Title: YCR061W (Uncharacterized membrane protein YCR061W), Saccharomyces cerevisiae

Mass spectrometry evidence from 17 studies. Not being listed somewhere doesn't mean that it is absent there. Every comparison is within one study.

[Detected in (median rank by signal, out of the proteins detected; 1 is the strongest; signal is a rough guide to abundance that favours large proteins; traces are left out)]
  cultured cells; #2300 of 4000 (9 studies, middle half 1800 to 2500)

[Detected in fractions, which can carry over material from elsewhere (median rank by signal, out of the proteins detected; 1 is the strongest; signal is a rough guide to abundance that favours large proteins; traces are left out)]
  cultured cells, ER membranes, Rtn1 immunoisolation; #660 of 2300 (1 study)
  cultured cells, 24,000 g pellet; #910 of 3400 (1 study)
  cultured cells, nucleus; #970 of 3400 (1 study)

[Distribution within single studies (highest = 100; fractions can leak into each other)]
  fractions of cultured cells: 24,000 g pellet 100, 12,000 g pellet 66, 78,000 g pellet 27, 6,000 g pellet 23, down to 3,000 g pellet 14

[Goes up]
  37 °C for 60 min vs 25 °C, wild type — Saccharomyces cerevisiae cells — 3× (n=3)
  2 h glycerol at 37°C vs glucose, wild type — Saccharomyces cerevisiae BY4741 cells — 2.1× (n=4)

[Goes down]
  Hsf1 depletion with Msn2/Msn4 deletion vs control strain, at 37 °C for 30 min — Saccharomyces cerevisiae anchor-away strain cells — 2.9× (n=3)
  desiccated and rehydrated soluble fraction vs total lysate — clarified lysate of Saccharomyces cerevisiae BY4742 cells from log-phase culture — 1.7× (n=3)
  oleate vs glucose as carbon source — whole cells of Saccharomyces cerevisiae strain BY4741 — 1.8× (n=4)

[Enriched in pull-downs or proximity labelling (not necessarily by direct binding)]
  ALFA-tagged Lcb1 lacking transmembrane helix 1 pull-down vs untagged control pull-down — anti-ALFA pull-downs from Saccharomyces cerevisiae cells — 2.9× (n=3)

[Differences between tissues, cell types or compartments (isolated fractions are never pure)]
  Elo3-isolated ER membranes vs whole cell lysate — Saccharomyces cerevisiae cells expressing Elo3 bait grown in SCD complete medium — 22× higher (n=3)
  Rtn1-isolated ER membranes vs whole cell lysate — Saccharomyces cerevisiae cells expressing Rtn1 bait grown in SCD complete medium — 18× higher (n=3)

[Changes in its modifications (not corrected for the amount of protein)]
  S219 and/or S223 phosphorylation (P25639): starvation vs exponential growth — Saccharomyces cerevisiae BY4741 cells — 3.4× lower (n=2)